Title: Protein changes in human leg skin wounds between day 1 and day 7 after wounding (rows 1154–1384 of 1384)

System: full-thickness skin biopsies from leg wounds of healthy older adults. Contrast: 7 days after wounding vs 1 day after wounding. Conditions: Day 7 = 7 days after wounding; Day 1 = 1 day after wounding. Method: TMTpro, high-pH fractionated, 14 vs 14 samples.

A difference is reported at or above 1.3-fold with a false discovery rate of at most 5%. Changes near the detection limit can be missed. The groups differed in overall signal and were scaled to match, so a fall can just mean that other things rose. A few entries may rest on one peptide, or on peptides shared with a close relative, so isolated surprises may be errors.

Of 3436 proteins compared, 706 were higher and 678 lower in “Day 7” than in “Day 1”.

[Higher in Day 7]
{"gene": "HLA-C", "fold change": "1.4x"}
{"gene": "CTPS1", "fold change": "1.4x"}
{"gene": "NOMO2", "fold change": "1.4x"}
{"gene": "DPP3", "fold change": "1.4x"}
{"gene": "RARS1", "fold change": "1.4x"}
{"gene": "VAC14", "fold change": "1.4x"}
{"gene": "IGHV3-53", "fold change": "1.4x"}
{"gene": "GNS", "fold change": "1.4x"}
{"gene": "RPS3", "fold change": "1.4x"}
{"gene": "HMGCS1", "fold change": "1.4x"}
{"gene": "RPL10", "fold change": "1.4x"}
{"gene": "PC", "fold change": "1.4x"}
{"gene": "HNRNPF", "fold change": "1.4x"}
{"gene": "LPXN", "fold change": "1.4x"}
{"gene": "LAMA3", "fold change": "1.4x"}
{"gene": "VPS45", "fold change": "1.4x"}
{"gene": "IDE", "fold change": "1.4x"}
{"gene": "RAN", "fold change": "1.4x"}
{"gene": "TUBB3", "fold change": "1.4x"}
{"gene": "FLNB", "fold change": "1.4x"}
{"gene": "PRDM2", "fold change": "1.4x"}
{"gene": "EPRS1", "fold change": "1.4x"}
{"gene": "XPO7", "fold change": "1.4x"}
{"gene": "RAB32", "fold change": "1.4x"}
{"gene": "EMC1", "fold change": "1.3x"}
{"gene": "ACSL1", "fold change": "1.3x"}
{"gene": "FKBP8", "fold change": "1.3x"}
{"gene": "SLC25A6", "fold change": "1.3x"}
{"gene": "ARHGEF1", "fold change": "1.3x"}
{"gene": "AIF1", "fold change": "1.3x"}
{"gene": "COPE", "fold change": "1.3x"}
{"gene": "PSMD8", "fold change": "1.3x"}
{"gene": "ADISSP", "fold change": "1.3x"}
{"gene": "COPS5", "fold change": "1.3x"}
{"gene": "JCHAIN", "fold change": "1.3x"}
{"gene": "PABPC4", "fold change": "1.3x"}
{"gene": "RIPK1", "fold change": "1.3x"}
{"gene": "DTX3L", "fold change": "1.3x"}
{"gene": "ARL6IP1", "fold change": "1.3x"}
{"gene": "RPN2", "fold change": "1.3x"}
{"gene": "GNAI3", "fold change": "1.3x"}
{"gene": "NAPA", "fold change": "1.3x"}
{"gene": "HMOX2", "fold change": "1.3x"}
{"gene": "EEF1A1", "fold change": "1.3x"}
{"gene": "RPL37", "fold change": "1.3x"}
{"gene": "AP2S1", "fold change": "1.3x"}
{"gene": "STT3A", "fold change": "1.3x"}
{"gene": "MOCS2", "fold change": "1.3x"}
{"gene": "TRADD", "fold change": "1.3x"}
{"gene": "GDI2", "fold change": "1.3x"}
{"gene": "SND1", "fold change": "1.3x"}
{"gene": "PTTG1IP", "fold change": "1.3x"}
{"gene": "NUP62", "fold change": "1.3x"}
{"gene": "MOB1B", "fold change": "1.3x"}
{"gene": "GBP2", "fold change": "1.3x"}
{"gene": "TARS1", "fold change": "1.3x"}
{"gene": "DCK", "fold change": "1.3x"}
{"gene": "KLKB1", "fold change": "1.3x"}
{"gene": "PPFIA1", "fold change": "1.3x"}
{"gene": "AP3D1", "fold change": "1.3x"}
{"gene": "KLK13", "fold change": "1.3x"}
{"gene": "NUDT21", "fold change": "1.3x"}
{"gene": "GNB4", "fold change": "1.3x"}
{"gene": "CPNE1", "fold change": "1.3x"}
{"gene": "EIF3J", "fold change": "1.3x"}
{"gene": "XPO1", "fold change": "1.3x"}
{"gene": "CA12", "fold change": "1.3x"}
{"gene": "ATP2A2", "fold change": "1.3x"}
{"gene": "SACM1L", "fold change": "1.3x"}
{"gene": "AP3M1", "fold change": "1.3x"}
{"gene": "PPP2R1A", "fold change": "1.3x"}
{"gene": "DYSF", "fold change": "1.3x"}
{"gene": "DYNC1LI1", "fold change": "1.3x"}
{"gene": "IFIT3", "fold change": "1.3x"}
{"gene": "PROS1", "fold change": "1.3x"}
{"gene": "DHRS7", "fold change": "1.3x"}
{"gene": "SEC63", "fold change": "1.3x"}
{"gene": "PPM1A", "fold change": "1.3x"}
{"gene": "GBP1", "fold change": "1.3x"}
{"gene": "MLEC", "fold change": "1.3x"}
{"gene": "ATP5MG", "fold change": "1.3x"}
{"gene": "FLOT1", "fold change": "1.3x"}
{"gene": "RAB5C", "fold change": "1.3x"}
{"gene": "DHX15", "fold change": "1.3x"}
{"gene": "RAB6A", "fold change": "1.3x"}
{"gene": "SF3A3", "fold change": "1.3x"}
{"gene": "HLA-DPA1", "fold change": "1.3x"}
{"gene": "SNRNP200", "fold change": "1.3x"}
{"gene": "STK26", "fold change": "1.3x"}
{"gene": "KPNA3", "fold change": "1.3x"}
{"gene": "PES1", "fold change": "1.3x"}
{"gene": "RPS4X", "fold change": "1.3x"}
{"gene": "SPCS2", "fold change": "1.3x"}
{"gene": "RPL36AL", "fold change": "1.3x"}
{"gene": "RAB8A", "fold change": "1.3x"}
{"gene": "P4HB", "fold change": "1.3x"}
{"gene": "RAB11FIP1", "fold change": "1.3x"}
{"gene": "PSME2", "fold change": "1.3x"}
{"gene": "P4HA2", "fold change": "1.3x"}
{"gene": "APIP", "fold change": "1.3x"}
{"gene": "TNPO1", "fold change": "1.3x"}
{"gene": "ACTR2", "fold change": "1.3x"}
{"gene": "LYZ", "fold change": "1.3x"}
{"gene": "CAPZB", "fold change": "1.3x"}
{"gene": "SYNGR2", "fold change": "1.3x"}
{"gene": "NME1", "fold change": "1.3x"}
{"gene": "RIN1", "fold change": "1.3x"}
{"gene": "IPO4", "fold change": "1.3x"}
{"gene": "STAM2", "fold change": "1.3x"}
{"gene": "CCT8", "fold change": "1.3x"}
{"gene": "UBE2O", "fold change": "1.3x"}
{"gene": "RPS13", "fold change": "1.3x"}
{"gene": "SEC23A", "fold change": "1.3x"}
{"gene": "ARHGDIB", "fold change": "1.3x"}
{"gene": "RETSAT", "fold change": "1.3x"}
{"gene": "THOC3", "fold change": "1.3x"}
{"gene": "PSMD12", "fold change": "1.3x"}
{"gene": "BSG", "fold change": "1.3x"}
{"gene": "PTPN12", "fold change": "1.3x"}
{"gene": "PDE12", "fold change": "1.3x"}
{"gene": "RAB2A", "fold change": "1.3x"}
{"gene": "M6PR", "fold change": "1.3x"}
{"gene": "ARL1", "fold change": "1.3x"}
{"gene": "UNC45A", "fold change": "1.3x"}
{"gene": "MARS1", "fold change": "1.3x"}
{"gene": "PSMD11", "fold change": "1.3x"}
{"gene": "CAPRIN1", "fold change": "1.3x"}
{"gene": "MAPK14", "fold change": "1.3x"}
{"gene": "GRB2", "fold change": "1.3x"}
{"gene": "ABCE1", "fold change": "1.3x"}

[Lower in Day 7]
{"gene": "SLC34A3", "fold change": "1.4x"}
{"gene": "DCTPP1", "fold change": "1.4x"}
{"gene": "CTSH", "fold change": "1.4x"}
{"gene": "EPB41L3", "fold change": "1.4x"}
{"gene": "STX4", "fold change": "1.4x"}
{"gene": "APEX1", "fold change": "1.4x"}
{"gene": "PAFAH1B2", "fold change": "1.4x"}
{"gene": "NSUN2", "fold change": "1.4x"}
{"gene": "BCAT2", "fold change": "1.4x"}
{"gene": "PSAT1", "fold change": "1.4x"}
{"gene": "NUDT9", "fold change": "1.4x"}
{"gene": "AOX1", "fold change": "1.4x"}
{"gene": "AKR7A2", "fold change": "1.4x"}
{"gene": "SERPINB7", "fold change": "1.4x"}
{"gene": "DCPS", "fold change": "1.4x"}
{"gene": "DYNLT3", "fold change": "1.4x"}
{"gene": "BAIAP2", "fold change": "1.4x"}
{"gene": "ZC3H15", "fold change": "1.4x"}
{"gene": "DMD", "fold change": "1.4x"}
{"gene": "MYH10", "fold change": "1.4x"}
{"gene": "SERPINB5", "fold change": "1.4x"}
{"gene": "NHERF2", "fold change": "1.4x"}
{"gene": "GOPC", "fold change": "1.4x"}
{"gene": "MDH2", "fold change": "1.4x"}
{"gene": "DNM1", "fold change": "1.4x"}
{"gene": "RALY", "fold change": "1.4x"}
{"gene": "PURB", "fold change": "1.4x"}
{"gene": "CST3", "fold change": "1.4x"}
{"gene": "MYO6", "fold change": "1.4x"}
{"gene": "CRELD2", "fold change": "1.4x"}
{"gene": "SRSF6", "fold change": "1.4x"}
{"gene": "ARPC5L", "fold change": "1.4x"}
{"gene": "HMGN1", "fold change": "1.3x"}
{"gene": "CD55", "fold change": "1.3x"}
{"gene": "ITGA1", "fold change": "1.3x"}
{"gene": "SMNDC1", "fold change": "1.3x"}
{"gene": "TPK1", "fold change": "1.3x"}
{"gene": "GEMIN6", "fold change": "1.3x"}
{"gene": "PMEL", "fold change": "1.3x"}
{"gene": "SARG", "fold change": "1.3x"}
{"gene": "LRG1", "fold change": "1.3x"}
{"gene": "RBM3", "fold change": "1.3x"}
{"gene": "S100B", "fold change": "1.3x"}
{"gene": "DNAJC2", "fold change": "1.3x"}
{"gene": "COL6A3", "fold change": "1.3x"}
{"gene": "SEPTIN2", "fold change": "1.3x"}
{"gene": "HYI", "fold change": "1.3x"}
{"gene": "ESD", "fold change": "1.3x"}
{"gene": "ZC3H4", "fold change": "1.3x"}
{"gene": "LIMD1", "fold change": "1.3x"}
{"gene": "ARPIN", "fold change": "1.3x"}
{"gene": "TTC38", "fold change": "1.3x"}
{"gene": "FDX2", "fold change": "1.3x"}
{"gene": "SDHA", "fold change": "1.3x"}
{"gene": "AZGP1", "fold change": "1.3x"}
{"gene": "GLRX5", "fold change": "1.3x"}
{"gene": "REEP5", "fold change": "1.3x"}
{"gene": "MFAP1", "fold change": "1.3x"}
{"gene": "ACAT1", "fold change": "1.3x"}
{"gene": "GABPA", "fold change": "1.3x"}
{"gene": "HNRNPUL1", "fold change": "1.3x"}
{"gene": "SWAP70", "fold change": "1.3x"}
{"gene": "MDH1", "fold change": "1.3x"}
{"gene": "ETFA", "fold change": "1.3x"}
{"gene": "NDE1", "fold change": "1.3x"}
{"gene": "ZNF185", "fold change": "1.3x"}
{"gene": "EHD2", "fold change": "1.3x"}
{"gene": "CAVIN3", "fold change": "1.3x"}
{"gene": "SDHB", "fold change": "1.3x"}
{"gene": "DNAJB12", "fold change": "1.3x"}
{"gene": "DNAJB1", "fold change": "1.3x"}
{"gene": "NT5E", "fold change": "1.3x"}
{"gene": "HSDL2", "fold change": "1.3x"}
{"gene": "DPY30", "fold change": "1.3x"}
{"gene": "ADD1", "fold change": "1.3x"}
{"gene": "GPATCH8", "fold change": "1.3x"}
{"gene": "MBNL1", "fold change": "1.3x"}
{"gene": "EXOC4", "fold change": "1.3x"}
{"gene": "LUZP1", "fold change": "1.3x"}
{"gene": "HINT1", "fold change": "1.3x"}
{"gene": "MYO1D", "fold change": "1.3x"}
{"gene": "ATP5PF", "fold change": "1.3x"}
{"gene": "COQ9", "fold change": "1.3x"}
{"gene": "MYDGF", "fold change": "1.3x"}
{"gene": "CALU", "fold change": "1.3x"}
{"gene": "TOM1L2", "fold change": "1.3x"}
{"gene": "DPP7", "fold change": "1.3x"}
{"gene": "ATXN3", "fold change": "1.3x"}
{"gene": "ATP5F1C", "fold change": "1.3x"}
{"gene": "ATP5PB", "fold change": "1.3x"}
{"gene": "EXOC5", "fold change": "1.3x"}
{"gene": "PUM1", "fold change": "1.3x"}
{"gene": "HPX", "fold change": "1.3x"}
{"gene": "EDF1", "fold change": "1.3x"}
{"gene": "ACTA2", "fold change": "1.3x"}
{"gene": "IGFBP7", "fold change": "1.3x"}
{"gene": "STX5", "fold change": "1.3x"}
{"gene": "GLOD4", "fold change": "1.3x"}
{"gene": "COL4A1", "fold change": "1.3x"}
{"gene": "FERMT2", "fold change": "1.3x"}
{"gene": "PRKAR1A", "fold change": "1.3x"}